Danio rerio cd99l2 CD99 antigen-like protein 2

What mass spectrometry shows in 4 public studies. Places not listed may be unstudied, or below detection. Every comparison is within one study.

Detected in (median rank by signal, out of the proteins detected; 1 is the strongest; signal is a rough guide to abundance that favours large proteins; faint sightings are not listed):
- retina — #250 of 1300 (1 study)
- brain — #460 of 800 (1 study)
- larval trunk — #1600 of 5700 (1 study)
- eye — #1700 of 2700 (1 study)